Lrrtm2, Leucine-rich repeat transmembrane neuronal protein 2, Mus musculus

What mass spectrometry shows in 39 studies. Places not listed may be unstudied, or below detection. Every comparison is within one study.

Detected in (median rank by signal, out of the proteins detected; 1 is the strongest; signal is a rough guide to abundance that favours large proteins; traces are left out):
cerebrospinal fluid; no. 1200 of 2100 (2 studies, 1100 to 1400)
thalamus; no. 2800 of 8800 (1 study)
cortex; no. 3100 of 6700 (1 study)
hippocampus; no. 3600 of 6500 (9 studies, middle half 2800 to 4100)
cerebral cortex; no. 3800 of 7100 (4 studies, 2900 to 4700)
brain; no. 4000 of 7500 (10 studies, middle half 3600 to 4000)
nucleus accumbens; no. 3400 of 5400 (1 study)
prefrontal cortex; no. 3900 of 6300 (2 studies, 3500 to 4200)
striatum; no. 4400 of 7800 (3 studies, 4000 to 4500)
hypothalamus; no. 4500 of 7100 (3 studies, 3500 to 5000)
cortical neurons; no. 5500 of 8600 (1 study)
primary neurons; no. 6400 of 9200 (1 study)
liver; no. 7300 of 11000 (1 study)

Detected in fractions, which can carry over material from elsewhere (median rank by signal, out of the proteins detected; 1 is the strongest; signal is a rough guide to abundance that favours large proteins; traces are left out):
cerebral cortex, synaptoneurosomes; no. 2300 of 8600 (1 study)

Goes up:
brain of C57BL/6J mice | 4 weeks vs 1 week of age | 1.7x (n=9)

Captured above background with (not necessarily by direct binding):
biotin-labeled proteins enriched from mouse cerebellum after in vivo photo-proximity labeling with GRID2 nanobody Nb381-DBF and labeling reagent 3 (Hyd-PEG4-dBt) | light irradiation (100 mA) vs no light | quantified only in light 100 mA (n=2)
biotinylated proteins captured from hippocampal CA1 pyramidal neurons of mice | PSD95 intrabody-TurboID vs control TurboID, wild-type mice, 1 month | 8.3x (n=4)
biotinylated proteins captured from hippocampal CA1 pyramidal neurons of mice | PSD95 intrabody-TurboID vs control TurboID, AppNL-G-F mice, 1 month | 8.2x (n=4)
biotinylated proteins captured from hippocampal CA1 pyramidal neurons of mice | PSD95 intrabody-TurboID vs control TurboID, wild-type mice, 6 months | 6.7x (n=4)
biotinylated proteins captured from hippocampal CA1 pyramidal neurons of mice | PSD95 intrabody-TurboID vs control TurboID, AppNL-G-F mice, 6 months | 8.1x (n=4); this study has 3 more such comparisons
primary hippocampal neurons from wild-type neonatal mice cultured to DIV12, biotinylated by antibody-guided proximity labeling | anti-IgLON5 antibody-induced IgLON5 cluster proximity labeling vs control IgG labeling | 4x (n=4)
streptavidin pull-downs from somatosensory cortex of Tlx3-Cre mice (layer 5 IT neurons) | PSD-targeted TurboID vs no TurboID | quantified only in Tlx3 PSD (n=2)
streptavidin pull-downs from somatosensory cortex of Tlx3-Cre mice (layer 5 IT neurons) | PSD-targeted TurboID vs cytoplasmic TurboID | quantified only in Tlx3 PSD (n=3)
streptavidin pull-downs from somatosensory cortex of Sim1-Cre mice (layer 5 PT neurons) | PSD-targeted TurboID vs no TurboID | quantified only in Sim1 PSD (n=2)
streptavidin pull-downs from somatosensory cortex of Sim1-Cre mice (layer 5 PT neurons) | PSD-targeted TurboID vs cytoplasmic TurboID | quantified only in Sim1 PSD (n=3)